**Homo sapiens PLCD3 (1-phosphatidylinositol 4,5-bisphosphate phosphodiesterase delta-3) (entries 1 to 177 of 354)**

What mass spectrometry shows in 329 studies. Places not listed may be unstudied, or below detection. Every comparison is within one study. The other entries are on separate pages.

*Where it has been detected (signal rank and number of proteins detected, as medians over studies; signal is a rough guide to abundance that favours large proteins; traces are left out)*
CA1 region of hippocampus [#1100 of 5300 (1 study)]
brainstem [#960 of 4000 (1 study)]
Purkinje cells [#900 of 3400 (1 study)]
entorhinal cortex [#1200 of 4800 (1 study)]
LS180 cells [#1900 of 11000 (1 study)]
anterior lens capsule [#1400 of 5500 (1 study)]
intestinal epithelial cell monolayers [#1400 of 5500 (1 study)]
perirhinal cortex [#1400 of 4900 (1 study)]
medulla oblongata [#1100 of 2900 (1 study)]
hippocampus [#1400 of 4200 (3 studies, 1000 to 1900)]
ReN-derived astrocytes [#1000 of 2300 (1 study)]
white matter [#1300 of 3600 (3 studies, 1100 to 3500)]
substantia nigra [#1600 of 5000 (2 studies, 1400 to 1900)]
D283 Med cells [#2300 of 9600 (1 study)]
meninges [#1300 of 3100 (1 study)]
cerebellum [#1500 of 3700 (5 studies, 790 to 1600)]
cerebral cortex [#1800 of 5500 (5 studies, 1600 to 3000)]
colon goblet cells [#2000 of 6800 (1 study)]
urinary bladder [#1700 of 4600 (1 study)]
induced hepatocytes [#1900 of 5900 (1 study)]
high-grade glioma [#1500 of 3500 (2 studies, 1100 to 1900)]
mesangial cells [#2100 of 6800 (1 study)]
olfactory bulb [#1400 of 3000 (2 studies, 1200 to 1600)]
synovial fibroblasts [#2100 of 6000 (1 study)]
A549-hACE2 cells (Homo sapiens with Severe acute respiratory syndrome coronavirus 2) [#2300 of 6700 (1 study)]
A549-hACE2 cells [#2300 of 6700 (1 study)]
colorectal tumor [#2900 of 10000 (1 study)]
glioblastoma cells [#2500 of 7200 (3 studies, 1600 to 5800)]
craniopharyngioma [#1800 of 3600 (1 study)]
iPSC-derived astrocytes [#2500 of 6800 (4 studies, 1800 to 4300)]
ARPE-19 cells [#2500 of 6600 (2 studies, 2000 to 3000)]
brain [#2100 of 4900 (4 studies, 1300 to 2600)]
prefrontal cortex [#2900 of 8500 (1 study)]
subcutaneous adipose tissue [#2200 of 4800 (2 studies, 530 to 3800)]
glioblastoma tumor [#1800 of 3100 (1 study)]
intestinal organoid monolayers (Homo sapiens with microbial community) [#2600 of 6300 (1 study)]
cancer-associated fibroblasts [#2700 of 6700 (2 studies, 1200 to 4100)]
jejunal enteroids [#2700 of 6700 (1 study)]
K029A cells [#2600 of 6300 (1 study)]
skin tumor [#2600 of 6500 (1 study)]
parietal cortex [#2000 of 3700 (1 study)]
urothelial tumoroids [#2100 of 3800 (1 study)]
enteroids [#2700 of 6300 (1 study)]
BxPC-3 cells [#2000 of 3400 (2 studies, 1900 to 2000)]
thoracic aorta [#2800 of 6800 (1 study)]
OVSAHO cells [#2400 of 5000 (1 study)]
RT-112 cells [#1700 of 2600 (1 study)]
SKOV3-IP1 cells [#2700 of 6300 (1 study)]
transplanted colon organoids [#2800 of 6700 (1 study)]
middle temporal gyrus [#1900 of 3200 (1 study)]
VM-Cub-1 cells [#1700 of 2400 (1 study)]
A549 cells (Homo sapiens with Influenza A virus) [#3100 of 8600 (3 studies, 1700 to 4600)]
SK-OV-3 cells [#2200 of 4400 (4 studies, 1700 to 3000)]
brown adipocytes [#1900 of 3100 (1 study)]
A549 cells (Homo sapiens with Influenza B virus) [#2500 of 5300 (1 study)]
HaCaT cells [#3300 of 9000 (2 studies, 3200 to 3400)]
valve interstitial cells [#3000 of 7600 (1 study)]
frontal cortex [#2500 of 5100 (2 studies, 2000 to 3000)]
motor cortex [#1900 of 3000 (1 study)]
bronchial epithelial cells [#2400 of 4600 (2 studies, 1600 to 3200)]
dentate gyrus [#2500 of 4900 (1 study)]
U2OS cells [#2900 of 6600 (13 studies, middle half 2400 to 4200)]
OE19 cells [#2100 of 3200 (1 study)]
carotid atherosclerotic plaque [#2400 of 4400 (1 study)]
differentiated neural progenitor cells [#2800 of 5900 (1 study)]
cortical organoids [#2500 of 4800 (1 study)]
A549 cells [#3100 of 7300 (17 studies, middle half 2700 to 3900)]
N/TERT-1 keratinocytes [#3100 of 6900 (1 study)]
sensorimotor cortex [#2100 of 3200 (1 study)]
colon organoids [#2800 of 5400 (2 studies, 1800 to 3800)]
skin fibroblasts [#2900 of 5700 (3 studies, 1400 to 3300)]
LM3 cells [#2800 of 5300 (1 study)]
premotor cortex [#2300 of 3700 (1 study)]
A549 cells (Homo sapiens with Human adenovirus C serotype 5) [#2900 of 5600 (1 study)]
PSN1 cells [#3700 of 8900 (1 study)]
endothelial colony forming cells [#3600 of 8300 (1 study)]
MRC-5 cells [#3000 of 5900 (1 study)]
medulloblastoma [#3600 of 8200 (1 study)]
A549 cells (Homo sapiens with Simian adenovirus Y25 with Severe acute respiratory syndrome coronavirus 2) [#3200 of 6400 (1 study)]
RC-K8 cells [#3500 of 7800 (1 study)]
medulloblastoma tumor [#3600 of 8300 (1 study)]
heart [#2600 of 4200 (1 study)]
temporal cortex [#2800 of 4800 (2 studies, 2600 to 3000)]
MCF7 and T47D cells [#3500 of 7400 (1 study)]
kidney tubular epithelial cells [#3900 of 9200 (1 study)]
MRC-5 cells (Homo sapiens with Simian adenovirus Y25 with Severe acute respiratory syndrome coronavirus 2) [#3200 of 5900 (1 study)]
iPSC-derived astrocytes (Homo sapiens with JC polyomavirus) [#3600 of 7600 (1 study)]
A431 cells [#3700 of 8000 (2 studies, 2800 to 4700)]
occipital cortex [#2600 of 3800 (1 study)]
NCI-H292 cells [#3300 of 6000 (1 study)]
HT-29 cells [#3900 of 8300 (4 studies, 3200 to 4500)]
choroid plexus organoids [#3400 of 6300 (1 study)]
colorectal adenoma [#3400 of 6300 (2 studies, 2900 to 3900)]
HCT116 cells [#3500 of 6700 (17 studies, middle half 3100 to 4300)]
MCF7 cells [#3900 of 7900 (8 studies, middle half 3600 to 4400)]
KM12 cells [#3600 of 6700 (1 study)]
A549-ACE2 cells (Homo sapiens with Severe acute respiratory syndrome coronavirus 2) [#3500 of 6300 (1 study)]
OVCAR-3 cells [#4100 of 8700 (2 studies, 3100 to 5100)]
OECM-1 cells [#3600 of 6700 (1 study)]
A549 cells (Homo sapiens with Severe acute respiratory syndrome coronavirus 2) [#3400 of 6000 (2 studies, 2900 to 3900)]
pancreatic cancer cells [#3700 of 7000 (2 studies, 3100 to 4300)]
KM12SM cells [#3600 of 6700 (1 study)]
patient-derived tumoroids [#3600 of 6600 (1 study)]
HFFF-TERT fibroblasts (Homo sapiens with human cytomegalovirus) [#3400 of 5800 (1 study)]
fibroblasts (Homo sapiens with Murine respirovirus) [#3800 of 7300 (1 study)]
retinal pigment epithelium [#3800 of 7100 (1 study)]
22Rv1 cells [#3200 of 5100 (1 study)]
bone marrow mesenchymal stromal cells [#3400 of 5800 (1 study)]
cardiac endothelial cells [#4200 of 8400 (1 study)]
colon [#3400 of 5600 (2 studies, 3000 to 3900)]
kidney endothelial cells [#4200 of 8500 (1 study)]
bladder cancer cell lines [#3200 of 4900 (1 study)]
lung endothelial cells [#4300 of 8500 (1 study)]
MCF10A cells [#4000 of 7400 (3 studies, 3400 to 4400)]
proximal tubular epithelial cells [#3700 of 6400 (1 study)]
fibroblasts [#3800 of 6800 (3 studies, 3000 to 4100)]
SW620 cells [#4000 of 7300 (2 studies, 3900 to 4200)]
dermal fibroblasts [#3600 of 5800 (4 studies, 1800 to 3900)]
1321N1 cells [#4900 of 11000 (1 study)]
ovarian tumor [#4300 of 8100 (2 studies, 3900 to 4600)]
DLD-1 cells [#3900 of 6600 (3 studies, 1700 to 4600)]
HEK293 Flp-In cells [#4400 of 8400 (1 study)]
SNU-C5 cells (Homo sapiens with Escherichia coli) [#4500 of 9100 (1 study)]
left ventricle [#3700 of 6200 (3 studies, 3500 to 4000)]
gastric cancer cell lines [#4200 of 7500 (1 study)]
Caco-2 cells [#3800 of 6300 (2 studies, 3100 to 4500)]
colon mucosa [#3400 of 4900 (1 study)]
A549-ACE2 cells [#3800 of 6000 (2 studies, 3600 to 3900)]
MDA-MB-231 cells [#4500 of 8500 (4 studies, 2600 to 6400)]
GSC456 glioblastoma stem cells [#4100 of 7000 (1 study)]
interventricular septum [#3600 of 5400 (1 study)]
bronchial epithelial cells (Homo sapiens with Severe acute respiratory syndrome coronavirus 2) [#3600 of 5400 (1 study)]
EA.hy926 cells [#4400 of 7900 (2 studies, 4100 to 4600)]
KM12L4a cells [#3700 of 5600 (1 study)]
right atrium [#3600 of 5300 (1 study)]
colorectal cancer organoids [#4000 of 6400 (1 study)]
EGI-1 cells [#3800 of 5800 (1 study)]
bronchial epithelial cells (Homo sapiens with Severe acute respiratory syndrome-related coronavirus) [#3600 of 5400 (1 study)]
SNU-C5 cells [#4400 of 8000 (1 study)]
left atrium [#3600 of 5300 (1 study)]
HEK293T cells [#4900 of 9600 (3 studies, 4500 to 6900)]
articular chondrocytes [#4200 of 7200 (1 study)]
PC-3 cells [#4200 of 7200 (6 studies, 2800 to 6000)]
LGG275 astrocytoma cells [#3600 of 5300 (1 study)]
HCT-15 cells [#3700 of 5400 (1 study)]
prostate cancer cells [#5000 of 9600 (1 study)]
GP2d cells [#4100 of 6700 (1 study)]
LS174T cells [#3900 of 6000 (1 study)]
HCCLM3 cells [#3900 of 5800 (1 study)]
midbrain organoids [#4000 of 6300 (1 study)]
adrenal gland [#4200 of 6900 (2 studies, 4100 to 4300)]
KM12C cells [#4200 of 6800 (1 study)]
SU.86.86 cells [#4600 of 7900 (1 study)]
cultured adipocytes [#4000 of 6000 (1 study)]
cancer cell lines [#4200 of 6600 (1 study)]
Huh7 cells [#4400 of 7200 (3 studies, 3900 to 6900)]
Caco-2 cells (Homo sapiens with Severe acute respiratory syndrome coronavirus 2) [#4100 of 6300 (2 studies, 3600 to 4700)]
Calu-3 cells (Homo sapiens with Severe acute respiratory syndrome coronavirus 2) [#4500 of 7400 (1 study)]
GAMG cells [#4500 of 7400 (1 study)]
aortic endothelial cells [#4800 of 8600 (1 study)]
A549-ACE2 cells (Homo sapiens with Severe acute respiratory syndrome-related coronavirus) [#3900 of 5700 (1 study)]
AsPC-1 cells [#4300 of 6700 (1 study)]
Calu-3 cells [#4500 of 7400 (1 study)]
giant cell tumor of bone cells [#4500 of 7000 (1 study)]
LM2 cells [#4600 of 7400 (1 study)]
HT-1080 cells [#5000 of 8500 (2 studies, 4700 to 5200)]
A-498 cells [#4600 of 7400 (1 study)]
myocardium [#4200 of 6000 (1 study)]
LS1034 cells [#4800 of 7900 (1 study)]
HFFF2 cells [#4400 of 6700 (1 study)]
mesenchymal stem cells [#4500 of 6800 (1 study)]
HFFF-TERT fibroblasts (Homo sapiens with Human betaherpesvirus 5) [#4300 of 6200 (1 study)]
iPSC-derived retinal pigment epithelium [#4800 of 7600 (1 study)]
HepG2 cells [#5000 of 8200 (6 studies, 2000 to 5300)]
cervical squamous cell carcinoma cells [#4400 of 6300 (1 study)]
HaCaT cells (Homo sapiens with Human alphaherpesvirus 1) [#4500 of 6600 (1 study)]
SW480 cells [#5000 of 7900 (5 studies, 2400 to 5300)]